== Homo sapiens TIAM2 – Rho guanine nucleotide exchange factor TIAM2 ==

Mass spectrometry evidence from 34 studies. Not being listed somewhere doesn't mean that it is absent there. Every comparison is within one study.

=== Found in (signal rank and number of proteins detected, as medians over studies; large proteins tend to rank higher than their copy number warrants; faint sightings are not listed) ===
- SaOS-2 cells | rank 1700 of 7000 (1 study)
- parietal cortex | rank 1400 of 3700 (1 study)
- testis | rank 1100 of 2000 (1 study)
- premotor cortex | rank 1600 of 3700 (1 study)
- entorhinal cortex | rank 2000 of 4800 (1 study)
- white matter | rank 2500 of 6900 (1 study)
- cerebral organoids | rank 2200 of 5300 (2 studies, 1700 to 2700)
- dorsolateral prefrontal cortex | rank 1700 of 2800 (1 study)
- occipital cortex | rank 2000 of 3800 (1 study)
- frontal cortex | rank 2400 of 5300 (2 studies, 1900 to 2900)
- cerebral cortex | rank 2600 of 5500 (4 studies, 1800 to 3100)
- UPMM2 cells | rank 1900 of 3000 (1 study)
- perirhinal cortex | rank 2500 of 4900 (1 study)
- temporal cortex | rank 2500 of 4800 (2 studies, 2200 to 2800)
- articular chondrocytes | rank 3100 of 7200 (1 study)
- prefrontal cortex | rank 3700 of 8500 (1 study)
- skin-derived mast cells | rank 2700 of 4100 (1 study)
- brain | rank 3200 of 5500 (2 studies, 2400 to 4000)
- CA1 region of hippocampus | rank 3200 of 5300 (1 study)
- HMy2.C1R cells | rank 4500 of 7700 (1 study)
- fibroblasts (Homo sapiens with human cytomegalovirus) | rank 4300 of 6600 (1 study)
- iPSC-derived retinal pigment epithelium | rank 4900 of 7600 (1 study)
- induced pluripotent stem cells | rank 5000 of 7200 (1 study)

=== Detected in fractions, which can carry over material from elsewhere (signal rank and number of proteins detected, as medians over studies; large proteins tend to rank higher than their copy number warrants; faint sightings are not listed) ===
- MCF-12F cells, mitochondria | rank 390 of 2100 (1 study)
- MDA-MB-231 cells, mitochondria | rank 410 of 2100 (1 study)
- T47D cells, mitochondria | rank 450 of 2100 (1 study)

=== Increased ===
- day 1 vs day 0 of neuronal differentiation [H9 human embryonic stem cells differentiating into induced neurons by NGN2 induction]: 5.4x (n=2)
- day 2 vs day 0 of neuronal differentiation [H9 human embryonic stem cells differentiating into induced neurons by NGN2 induction]: 4.6x (n=2)
- day 4 vs day 0 of neuronal differentiation [H9 human embryonic stem cells differentiating into induced neurons by NGN2 induction]: 3.4x (n=2)
- day 6 vs day 0 of neuronal differentiation [H9 human embryonic stem cells differentiating into induced neurons by NGN2 induction]: 3.2x (n=2); this study has 3 more such comparisons
- day 3 of neuronal differentiation vs undifferentiated iPSCs [human KOLF2.1J iPSCs differentiated into neurons in culture]: 6.6x (n=5)
- day 7 of neuronal differentiation vs undifferentiated iPSCs [human KOLF2.1J iPSCs differentiated into neurons in culture]: 4.3x (n=5)
- day 120 vs day 40 in hSYN1::dTomato+ neurons [hSYN1::dTomato-positive cells FACS-sorted from telencephalic organoids grown from human H9 dual reporter stem cells]: 3.4x (n=3)
- PRLX-93936 (500 nM, 10 h) vs DMSO [human PANC-1 pancreatic cancer cells]: 1.8x (n=3)
- hypospermatogenesis vs obstructive azoospermia with normal spermatogenesis [formalin-fixed paraffin-embedded testis biopsies from men with azoospermia]: 1.8x (n=9)
- Sertoli cell only syndrome vs obstructive azoospermia with normal spermatogenesis [formalin-fixed paraffin-embedded testis biopsies from men with azoospermia]: 2.4x (n=9)

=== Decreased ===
- embryoid bodies vs iPSCs [embryoid bodies differentiated from human hi12 iPSCs vs human hi12 induced pluripotent stem cells]: 2.1x (n=3)
- 48 h after enzymatic dissociation vs undissociated monolayer [human induced pluripotent stem cell-derived retinal pigment epithelium monolayers]: 1.5x (n=3)

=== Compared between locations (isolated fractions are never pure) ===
- density fraction 4 (endo-lysosomal-enriched EVs) vs fraction 1 (plasma membrane-enriched EVs) [extracellular vesicles isolated by density gradient from postmortem brain tissue of individuals with Alzheimer's disease]: 2.3x higher (n=8)

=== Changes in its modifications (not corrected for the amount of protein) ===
- S767 phosphorylation (Q8IVF5): kinase-dead DYRK1A(K188R)-SFB vs wild-type DYRK1A-SFB overexpression [human RPE-1 retinal pigment epithelial cells]: 1.7x higher (n=4)